Vitis vinifera VIT_06s0061g01120 (UDP-glucuronate decarboxylase) [D7SN69]

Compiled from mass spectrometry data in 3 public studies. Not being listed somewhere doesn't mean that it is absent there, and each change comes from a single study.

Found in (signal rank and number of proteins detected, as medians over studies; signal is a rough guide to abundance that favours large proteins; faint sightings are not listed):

- berry mesocarp: no. 450 of 1400 (1 study)
- young leaf (Vitis vinifera with Grapevine red blotch virus): no. 820 of 2400 (1 study)
- leaf petiole (Vitis vinifera with Grapevine red blotch virus): no. 1100 of 4000 (1 study)
- young leaf: no. 840 of 2400 (1 study)
- berry skin (Vitis vinifera with Vitis berlandieri with Vitis riparia): no. 650 of 1000 (1 study)
- leaf petiole: no. 1500 of 3900 (1 study)
- leaf (Vitis vinifera with Grapevine red blotch virus): no. 1600 of 3000 (1 study)
- leaf: no. 1600 of 2900 (1 study)